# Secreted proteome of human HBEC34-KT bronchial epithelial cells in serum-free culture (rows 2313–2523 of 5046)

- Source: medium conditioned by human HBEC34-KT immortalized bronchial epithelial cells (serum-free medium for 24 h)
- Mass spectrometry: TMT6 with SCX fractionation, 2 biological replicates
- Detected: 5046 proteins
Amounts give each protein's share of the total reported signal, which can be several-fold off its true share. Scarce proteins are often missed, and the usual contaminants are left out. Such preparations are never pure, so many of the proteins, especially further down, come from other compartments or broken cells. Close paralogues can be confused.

| rank | symbol | description | amount (ppm) |
| --- | --- | --- | --- |
| 2313 | RALB | Ras-related protein Ral-B | 70 |
| 2314 | PDXDC1 | Pyridoxal-dependent decarboxylase domain-containing protein 1 | 70 |
| 2315 | TUBG1 | Tubulin gamma-1 chain | 70 |
| 2316 | NTN3 | Netrin-3 | 70 |
| 2317 | ACOX1 | Peroxisomal acyl-coenzyme A oxidase 1 | 70 |
| 2318 | ELP4 | Elongator complex protein 4 | 70 |
| 2319 | PSMB8 | Proteasome subunit beta type-8 | 70 |
| 2320 | CHAF1B | Chromatin assembly factor 1 subunit B | 69 |
| 2321 | ZC3H14 | Zinc finger CCCH domain-containing protein 14 | 69 |
| 2322 | SDK1 | Protein sidekick-1 | 69 |
| 2323 | ALYREF | THO complex subunit 4 | 69 |
| 2324 | TM9SF3 | Transmembrane 9 superfamily member 3 | 69 |
| 2325 | PATJ | InaD-like protein | 69 |
| 2326 | BRD3 | Bromodomain-containing protein 3 | 69 |
| 2327 | PANK4 | 4'-phosphopantetheine phosphatase | 69 |
| 2328 | VPS4A | Vacuolar protein sorting-associated protein 4A | 69 |
| 2329 | PALS2 | Protein PALS2 | 69 |
| 2330 | FNTA | Protein farnesyltransferase/geranylgeranyltransferase type-1 subunit alpha | 69 |
| 2331 | HSPA14 | Heat shock 70 kDa protein 14 | 69 |
| 2332 | ESD | S-formylglutathione hydrolase | 69 |
| 2333 | ANKRD13A | Ankyrin repeat domain-containing protein 13A | 69 |
| 2334 | EIF2B5 | Translation initiation factor eIF2B subunit epsilon | 69 |
| 2335 | MAN1A2 | Mannosyl-oligosaccharide 1,2-alpha-mannosidase IB | 68 |
| 2336 | NCK2 | Cytoplasmic protein NCK2 | 68 |
| 2337 | PHF6 | PHD finger protein 6 | 68 |
| 2338 | ITSN2 | Intersectin-2 | 68 |
| 2339 | RPUSD2 | Pseudouridylate synthase RPUSD2 | 68 |
| 2340 | DYNLL1 | Dynein light chain 1, cytoplasmic | 68 |
| 2341 | EIF4E | Eukaryotic translation initiation factor 4E | 68 |
| 2342 | UQCRC1 | Cytochrome b-c1 complex subunit 1, mitochondrial | 68 |
| 2343 | ACOT13 | Acyl-coenzyme A thioesterase 13 | 68 |
| 2344 | AFG2A | ATPase family gene 2 protein homolog A | 68 |
| 2345 | ARRB2 | Beta-arrestin-2 | 68 |
| 2346 | TRMT10C | tRNA methyltransferase 10 homolog C | 68 |
| 2347 | THYN1 | Thymocyte nuclear protein 1 | 68 |
| 2348 | NAPRT | Nicotinate phosphoribosyltransferase | 68 |
| 2349 | PAK3 | Serine/threonine-protein kinase PAK 3 | 68 |
| 2350 | PPIL1 | Peptidyl-prolyl cis-trans isomerase-like 1 | 68 |
| 2351 | RALGAPB | Ral GTPase-activating protein subunit beta | 68 |
| 2352 | GOLGA2 | Golgin subfamily A member 2 | 68 |
| 2353 | DCAF1 | DDB1- and CUL4-associated factor 1 | 67 |
| 2354 | PRDX3 | Thioredoxin-dependent peroxide reductase, mitochondrial | 67 |
| 2355 | DAZAP1 | DAZ-associated protein 1 | 67 |
| 2356 | OTUD6B | Deubiquitinase OTUD6B | 67 |
| 2357 | UBXN1 | UBX domain-containing protein 1 | 67 |
| 2358 | TATDN1 | Deoxyribonuclease TATDN1 | 67 |
| 2359 | AAMDC | Mth938 domain-containing protein | 67 |
| 2360 | CDK6 | Cyclin-dependent kinase 6 | 67 |
| 2361 | UHRF1 | E3 ubiquitin-protein ligase UHRF1 | 67 |
| 2362 | MTOR | Serine/threonine-protein kinase mTOR | 67 |
| 2363 | TTC27 | Tetratricopeptide repeat protein 27 | 67 |
| 2364 | PRPS1 | Ribose-phosphate pyrophosphokinase 1 | 67 |
| 2365 | CTTNBP2NL | CTTNBP2 N-terminal-like protein | 67 |
| 2366 | CAMK1D | Calcium/calmodulin-dependent protein kinase type 1D | 67 |
| 2367 | GALK1 | Galactokinase | 67 |
| 2368 | MCAM | Cell surface glycoprotein MUC18 | 67 |
| 2369 | DPYD | Dihydropyrimidine dehydrogenase [NADP(+)] | 67 |
| 2370 | KNTC1 | Kinetochore-associated protein 1 | 67 |
| 2371 | H2AC21 | Histone H2A type 2-B | 67 |
| 2372 | RAB21 | Ras-related protein Rab-21 | 67 |
| 2373 | POLR3A | DNA-directed RNA polymerase III subunit RPC1 | 67 |
| 2374 | NCAPH | Condensin complex subunit 2 | 67 |
| 2375 | C1RL | Complement C1r subcomponent-like protein | 66 |
| 2376 | THOC1 | THO complex subunit 1 | 66 |
| 2377 | CD55 | Complement decay-accelerating factor | 66 |
| 2378 | RPL31 | Large ribosomal subunit protein eL31 | 66 |
| 2379 | FNBP4 | Formin-binding protein 4 | 66 |
| 2380 | NECAP1 | Adaptin ear-binding coat-associated protein 1 | 66 |
| 2381 | SMARCE1 | SWI/SNF-related matrix-associated actin-dependent regulator of chromatin subfamily E member 1 | 66 |
| 2382 | ACTR3B | Actin-related protein 3B | 66 |
| 2383 | TBC1D13 | TBC1 domain family member 13 | 66 |
| 2384 | ARPC5L | Actin-related protein 2/3 complex subunit 5-like protein | 66 |
| 2385 | MCTS1 | Malignant T-cell-amplified sequence 1 | 66 |
| 2386 | GNB1 | Guanine nucleotide-binding protein G(I)/G(S)/G(T) subunit beta-1 | 66 |
| 2387 | CUL5 | Cullin-5 | 66 |
| 2388 | ACBD3 | Golgi resident protein GCP60 | 66 |
| 2389 | ATP1B1 | Sodium/potassium-transporting ATPase subunit beta-1 | 66 |
| 2390 | CNOT4 | CCR4-NOT transcription complex subunit 4 | 66 |
| 2391 | FLOT1 | Flotillin-1 | 66 |
| 2392 | EHD4 | EH domain-containing protein 4 | 66 |
| 2393 | SRGAP2 | SLIT-ROBO Rho GTPase-activating protein 2 | 66 |
| 2394 | MBNL1 | Muscleblind-like protein 1 | 66 |
| 2395 | SQSTM1 | Sequestosome-1 | 66 |
| 2396 | BCAM | Basal cell adhesion molecule | 66 |
| 2397 | ATXN10 | Ataxin-10 | 66 |
| 2398 | RPAIN | RPA-interacting protein | 66 |
| 2399 | UTP18 | U3 small nucleolar RNA-associated protein 18 homolog | 66 |
| 2400 | HOOK1 | Protein Hook homolog 1 | 66 |
| 2401 | FUT8 | Alpha-(1,6)-fucosyltransferase | 65 |
| 2402 | RFC4 | Replication factor C subunit 4 | 65 |
| 2403 | SARS2 | Serine--tRNA ligase, mitochondrial | 65 |
| 2404 | PPP6R3 | Serine/threonine-protein phosphatase 6 regulatory subunit 3 | 65 |
| 2405 | PMPCA | Mitochondrial-processing peptidase subunit alpha | 65 |
| 2406 | MON2 | Protein MON2 homolog | 65 |
| 2407 | TMX1 | Thioredoxin-related transmembrane protein 1 | 65 |
| 2408 | WDR70 | WD repeat-containing protein 70 | 65 |
| 2409 | RHOB | Rho-related GTP-binding protein RhoB | 65 |
| 2410 | H1-0 | Histone H1.0 | 65 |
| 2411 | OTULIN | Ubiquitin thioesterase otulin | 65 |
| 2412 | MCMBP | Mini-chromosome maintenance complex-binding protein | 65 |
| 2413 | THOC6 | THO complex subunit 6 | 65 |
| 2414 | PAK4 | Serine/threonine-protein kinase PAK 4 | 65 |
| 2415 | HSD17B12 | Very-long-chain 3-oxoacyl-CoA reductase | 65 |
| 2416 | STK10 | Serine/threonine-protein kinase 10 | 65 |
| 2417 | TRMT1L | tRNA (guanine(27)-N(2))-dimethyltransferase | 65 |
| 2418 | LSAMP | Limbic system-associated membrane protein | 65 |
| 2419 | INF2 | Inverted formin-2 | 64 |
| 2420 | GOLGA4 | Golgin subfamily A member 4 | 64 |
| 2421 | LNPEP | Leucyl-cystinyl aminopeptidase | 64 |
| 2422 | ACYP1 | Acylphosphatase-1 | 64 |
| 2423 | CNTN2 | Contactin-2 | 64 |
| 2424 | MAPRE2 | Microtubule-associated protein RP/EB family member 2 | 64 |
| 2425 | TMSB10 | Thymosin beta-10 | 64 |
| 2426 | APIP | Methylthioribulose-1-phosphate dehydratase | 64 |
| 2427 | NUP133 | Nuclear pore complex protein Nup133 | 64 |
| 2428 | XYLT2 | Xylosyltransferase 2 | 64 |
| 2429 | RIF1 | Telomere-associated protein RIF1 | 64 |
| 2430 | DLL1 | Delta-like protein 1 | 64 |
| 2431 | WDR75 | WD repeat-containing protein 75 | 64 |
| 2432 | PEF1 | Peflin | 64 |
| 2433 | EIF2B2 | Translation initiation factor eIF2B subunit beta | 64 |
| 2434 | PTPRD | Receptor-type tyrosine-protein phosphatase delta | 64 |
| 2435 | WTAP | Pre-mRNA-splicing regulator WTAP | 64 |
| 2436 | STRBP | Spermatid perinuclear RNA-binding protein | 64 |
| 2437 | ATP6V1D | V-type proton ATPase subunit D | 64 |
| 2438 | CPXM1 | Probable carboxypeptidase X1 | 64 |
| 2439 | PHAX | Phosphorylated adapter RNA export protein | 64 |
| 2440 | DPF2 | Zinc finger protein ubi-d4 | 64 |
| 2441 | DSG3 | Desmoglein-3 | 64 |
| 2442 | SYMPK | Symplekin | 64 |
| 2443 | CHAMP1 | Chromosome alignment-maintaining phosphoprotein 1 | 64 |
| 2444 | TCF20 | Transcription factor 20 | 63 |
| 2445 | STOM | Stomatin | 63 |
| 2446 | NELFE | Negative elongation factor E | 63 |
| 2447 | MPZL1 | Myelin protein zero-like protein 1 | 63 |
| 2448 | PIN4 | Peptidyl-prolyl cis-trans isomerase NIMA-interacting 4 | 63 |
| 2449 | SLC25A12 | Electrogenic aspartate/glutamate antiporter SLC25A12, mitochondrial | 63 |
| 2450 | PLXNA1 | Plexin-A1 | 63 |
| 2451 | NUDT9 | ADP-ribose pyrophosphatase, mitochondrial | 63 |
| 2452 | BOP1 | Ribosome biogenesis protein BOP1 | 63 |
| 2453 | LUM | Lumican | 63 |
| 2454 | DOP1B | Protein DOP1B | 63 |
| 2455 | FCHO2 | F-BAR domain only protein 2 | 63 |
| 2456 | CCDC88C | Protein Daple | 63 |
| 2457 | KPNA2 | Importin subunit alpha-1 | 63 |
| 2458 | PQBP1 | Polyglutamine-binding protein 1 | 63 |
| 2459 | PBRM1 | Protein polybromo-1 | 63 |
| 2460 | ADO | 2-aminoethanethiol dioxygenase | 63 |
| 2461 | DBT | Lipoamide acyltransferase component of branched-chain alpha-keto acid dehydrogenase complex, mitochondrial | 63 |
| 2462 | FAF2 | FAS-associated factor 2 | 63 |
| 2463 | GTPBP4 | GTP-binding protein 4 | 63 |
| 2464 | TNIK | TRAF2 and NCK-interacting protein kinase | 63 |
| 2465 | SFXN1 | Sideroflexin-1 | 63 |
| 2466 | UNC119B | Protein unc-119 homolog B | 62 |
| 2467 | STC2 | Stanniocalcin-2 | 62 |
| 2468 | AHCYL1 | S-adenosylhomocysteine hydrolase-like protein 1 | 62 |
| 2469 | MIOS | GATOR2 complex protein MIOS | 62 |
| 2470 | HIP1 | Huntingtin-interacting protein 1 | 62 |
| 2471 | YY1 | Transcriptional repressor protein YY1 | 62 |
| 2472 | UBAP2 | Ubiquitin-associated protein 2 | 62 |
| 2473 | ARHGAP17 | Rho GTPase-activating protein 17 | 62 |
| 2474 | NHP2 | H/ACA ribonucleoprotein complex subunit 2 | 62 |
| 2475 | RRP12 | RRP12-like protein | 62 |
| 2476 | ATOX1 | Copper transport protein ATOX1 | 62 |
| 2477 | TAOK1 | Serine/threonine-protein kinase TAO1 | 62 |
| 2478 | SLC38A2 | Sodium-coupled neutral amino acid symporter 2 | 62 |
| 2479 | TRMT1 | tRNA (guanine(26)-N(2))-dimethyltransferase | 62 |
| 2480 | BTD | Biotinidase | 61 |
| 2481 | WDR44 | WD repeat-containing protein 44 | 61 |
| 2482 | PGRMC1 | Membrane-associated progesterone receptor component 1 | 61 |
| 2483 | PCID2 | PCI domain-containing protein 2 | 61 |
| 2484 | PRPF3 | U4/U6 small nuclear ribonucleoprotein Prp3 | 61 |
| 2485 | NUP155 | Nuclear pore complex protein Nup155 | 61 |
| 2486 | RAI14 | Ankycorbin | 61 |
| 2487 | STX7 | Syntaxin-7 | 61 |
| 2488 | CPSF1 | Cleavage and polyadenylation specificity factor subunit 1 | 61 |
| 2489 | USP24 | Ubiquitin carboxyl-terminal hydrolase 24 | 61 |
| 2490 | ARMT1 | Damage-control phosphatase ARMT1 | 61 |
| 2491 | SRM | Spermidine synthase | 61 |
| 2492 | MPP2 | MAGUK p55 subfamily member 2 | 61 |
| 2493 | COL16A1 | Collagen alpha-1(XVI) chain | 61 |
| 2494 | USP47 | Ubiquitin carboxyl-terminal hydrolase 47 | 61 |
| 2495 | CKAP2 | Cytoskeleton-associated protein 2 | 61 |
| 2496 | SNRPD3 | Small nuclear ribonucleoprotein Sm D3 | 61 |
| 2497 | RUFY1 | RUN and FYVE domain-containing protein 1 | 61 |
| 2498 | ABHD14B | Putative protein-lysine deacylase ABHD14B | 61 |
| 2499 | UTP25 | U3 small nucleolar RNA-associated protein 25 homolog | 60 |
| 2500 | CNOT2 | CCR4-NOT transcription complex subunit 2 | 60 |
| 2501 | VASN | Vasorin | 60 |
| 2502 | NAV1 | Neuron navigator 1 | 60 |
| 2503 | IRGQ | Immunity-related GTPase family Q protein | 60 |
| 2504 | PPP2R5E | Serine/threonine-protein phosphatase 2A 56 kDa regulatory subunit epsilon isoform | 60 |
| 2505 | COPS5 | COP9 signalosome complex subunit 5 | 60 |
| 2506 | TRIT1 | tRNA dimethylallyltransferase | 60 |
| 2507 | RAP2A | Ras-related protein Rap-2a | 60 |
| 2508 | TSFM | Elongation factor Ts, mitochondrial | 60 |
| 2509 | OCRL | Inositol polyphosphate 5-phosphatase OCRL | 60 |
| 2510 | VPS36 | Vacuolar protein-sorting-associated protein 36 | 60 |
| 2511 | LDB1 | LIM domain-binding protein 1 | 60 |
| 2512 | NIF3L1 | NIF3-like protein 1 | 60 |
| 2513 | POLR1E | DNA-directed RNA polymerase I subunit RPA49 | 60 |
| 2514 | PAF1 | RNA polymerase II-associated factor 1 homolog | 60 |
| 2515 | CRYZ | Quinone oxidoreductase | 60 |
| 2516 | HMGN5 | High mobility group nucleosome-binding domain-containing protein 5 | 60 |
| 2517 | UBE2H | Ubiquitin-conjugating enzyme E2 H | 60 |
| 2518 | KTI12 | Protein KTI12 homolog | 60 |
| 2519 | HIBCH | 3-hydroxyisobutyryl-CoA hydrolase, mitochondrial | 60 |
| 2520 | HDHD2 | Haloacid dehalogenase-like hydrolase domain-containing protein 2 | 60 |
| 2521 | TLK2 | Serine/threonine-protein kinase tousled-like 2 | 60 |
| 2522 | TXNRD3 | Thioredoxin reductase 3 | 60 |
| 2523 | MASP1 | Mannan-binding lectin serine protease 1 | 59 |